# Human HEK293 proteins co-purifying with GFP-tagged African swine fever virus protein A151R during infection

A151R is a small protein of African swine fever virus (ASFV). It is needed for efficient virus replication and for virulence, but its molecular role is unclear. HEK293 cells were transfected with GFP-A151R or GFP alone, infected with ASFV the next day, and lysed after a further 24 h. GFP complexes were captured on anti-GFP beads from lysates treated with nuclease.

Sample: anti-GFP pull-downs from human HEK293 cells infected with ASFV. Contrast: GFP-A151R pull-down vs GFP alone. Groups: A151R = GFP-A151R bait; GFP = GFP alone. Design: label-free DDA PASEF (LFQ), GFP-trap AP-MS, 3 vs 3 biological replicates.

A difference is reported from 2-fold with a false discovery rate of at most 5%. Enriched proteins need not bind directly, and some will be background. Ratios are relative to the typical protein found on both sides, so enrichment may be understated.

Of 1123 proteins compared, 19 were enriched.

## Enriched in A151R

| gene | name | fold | same direction in | q |
| --- | --- | --- | --- | --- |
| EMD | Emerin | 46-fold | 3/3 | 3e-05 |
| KRT18 | Keratin, type I cytoskeletal 18 | 34-fold | 3/3 | 0.005 |
| KRT8 | Keratin, type II cytoskeletal 8 | 28-fold | 3/3 | 0.01 |
| VIM | Vimentin | 27-fold | 3/3 | 3e-05 |
| PLEC | Plectin | 7.8-fold | 3/3 | 0.05 |
| RPS27A/UBC/UBB | Ubiquitin-ribosomal protein eS31 fusion protein | 4.2-fold | 3/3 | 0.02 |
| HUWE1 | E3 ubiquitin-protein ligase HUWE1 | 3.7-fold | 3/3 | 0.02 |
| HACD3 | Very-long-chain (3R)-3-hydroxyacyl-CoA dehydratase 3 | 3.6-fold | 2/2 | 0.02 |
| ATP5F1C | ATP synthase F(1) complex subunit gamma, mitochondrial | 3.4-fold | 2/2 | 0.02 |
| RPL36 | Large ribosomal subunit protein eL36 | 3.2-fold | 3/3 | 0.03 |
| MCM3 | DNA replication licensing factor MCM3 | 3.1-fold | 3/3 | 0.01 |
| PRPF19 | Pre-mRNA-processing factor 19 | 2.9-fold | 3/3 | 0.02 |
| SNRNP200 | U5 small nuclear ribonucleoprotein 200 kDa helicase | 2.2-fold | 3/3 | 0.05 |

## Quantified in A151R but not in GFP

| gene | description | replicates detected |
| --- | --- | --- |
| BANF1 | Barrier-to-autointegration factor | 3/3 |
| LEMD2 | LEM domain-containing protein 2 | 3/3 |
| ATXN3 | Ataxin-3 | 3/3 |
| GAN | Gigaxonin | 3/3 |
| SIAH1 | E3 ubiquitin-protein ligase SIAH1 | 3/3 |
| NEFL | Neurofilament light polypeptide | 3/3 |

BANF1 and its nuclear-envelope partners LEMD2 and emerin co-purify with A151R, in line with its proposed link to BANF1. The intermediate filament proteins keratins 8 and 18, vimentin and the cytolinker plectin are also strongly enriched. Keratins 8 and 18 are normally expressed by HEK293 cells and do not come from skin.